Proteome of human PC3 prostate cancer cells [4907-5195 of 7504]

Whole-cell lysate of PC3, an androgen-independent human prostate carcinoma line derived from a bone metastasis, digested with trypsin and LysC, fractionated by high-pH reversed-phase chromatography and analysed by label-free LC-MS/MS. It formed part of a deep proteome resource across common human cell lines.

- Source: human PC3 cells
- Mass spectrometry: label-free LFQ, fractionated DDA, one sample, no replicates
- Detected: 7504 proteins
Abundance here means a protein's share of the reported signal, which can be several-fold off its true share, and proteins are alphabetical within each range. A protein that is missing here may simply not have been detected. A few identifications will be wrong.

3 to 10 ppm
A8K6D4 (NAD kinase); ABCB6; ACBD6; ADAM8; AKAP17A; ALDH7A1; ALG11; ALG9; ANAPC4; ARHGEF28; ARNT; ASNSD1; ATF7IP; ATP11C; ATP6; ATP9A; ATR; AVEN; B3GALNT1.
B3GLCT; B4DH07 (Presequence protease, mitochondrial); BAG1; BAG4; BET1L; BLOC1S1; BLOC1S5; BLTP3B; BNIP3L; BOLA1; BRPF1; C15orf38-AP3S2; C17orf75; C1orf174; C1orf198; C1orf50; C2CD5; CACNB3; CAMSAP1.
CASP7; CCDC32; CCNB1; CDAN1; CDC26; CDC37L1; CDCA3; CDK17; CDKN2C; CENPC; CEP192; CETN3; CHSY1; CHUK; CIAO3; CIZ1; CLP1; CLSPN; CNNM4.
CNRIP1; COMMD4; COPRS; COX19; CRABP1; CSNK1D; D2HGDH; DAXX; DDX31; DDX59; DHX40; DMXL2; DTNA; DVL2; E2k; ECHDC1; EEF2K; ELL; ELP5.
ENOSF1; ESS2; EVI5L; EXT2; FAM8A1; FBXO22; FBXO42; FER; FRMD8; FST; FUCA2; FYTTD1; GALNT1; GAS8; GDAP2; GFER; GINS2; GINS3; GOLT1B.
GPATCH11; GPN3; GRAMD2B; GTF2A1; GTF2H3; HAUS1; HERC1; HMG20A; HNF4A; HSD17B2; HSP90AA4P; IFRD2; IFT81; IKBKB; INIP; INTS12; IP6K1; IRAK1; IRAK4.
IRS1; ISCA1; ISCA2; ITGA5; KAT6B; KAT7; KATNB1; KDM2B; KIF18B; KIF20A; KLHDC4; LETMD1; LPAR1; MAF1; MAP2K7; MARS2; MFN1; MFSD1; MICAL1.
MICAL2; MICALL2; MINDY3; MIS18A; MKKS; MRPL22; MRPL30; MRPL32; MRPL33; MRPS18C; MTIF3; MTMR1; MTRR; MTX3; MZT1; N4BP1; NCBP2AS2; NDUFAF6; NHS.
NMT2; NOL8; NOMO2/NOMO3; NR2C2; NSMCE2; NUDT15; NUDT16; NUDT19; NXT1; OSBPL2; OSGEPL1; PALMD; PAM; PARD6B; PARP9; PDK2; PHF8; PIP4P1; PIP5K1A.
PLA2G4A; PLBD1; PLCXD3; PMF1; PMM1; POLB; POLE; POLG; POLR3C; POLR3D; POLR3F; POMK; PPTC7; PRKAB2; PRKCH; PRPF18; PRTFDC1; PTPN14; PTPRS.
PUS7L; PVR; RALGAPA2; RALY; RASA3; RECQL5; RFT1; RMND1; RMND5A; RNF14; RNF5; RPAP2; RPF1; S100A14; SARS2; SCRN3; SDHAF4; SDSL; SECISBP2.
SELENOF; SELENOO; SELENOT; SEMA3A; SEMA7A; SFT2D2; SIRPA/SIRPB1; SIRT3; SLC11A2; SLC12A9; SLC25A16; SLC25A17; SLC25A29; SLC30A7; SLC5A6; SLIT1; SMAD5; SMARCAL1; SNIP1.
SNRNP27; SOX9; SPC25; SS18; STARD10; STBD1; STIM2; STX3; SUMF1; TAF9; TANK; TBC1D8B; TCEA3; TERF2; TIMM22; TLN2; TM7SF2; TMED8; TMEM161A.
TMEM179B; TMEM222; TMEM256; TMEM38B; TMEM59; TMEM87B; TNIP1; TRAPPC10; TRAPPC9; TRIAP1; TRIM23; TRIM5; TRIM58; TRUB2; TTC13; TTC38; TTC39C; TTC5; TTYH3.
TVP23B/TVP23C; TYK2; UBE2B; UBE2J1; UNC93B1; UTP23; VHL; VPS37A; VPS37C; VPS72; WDR59; WDR7; YOD1; YPEL5; ZC3H7B; ZCCHC3; ZDHHC13; ZFYVE26; ZNF280C.
ZNF384; ZNF512B; ZNF574; ZNG1B.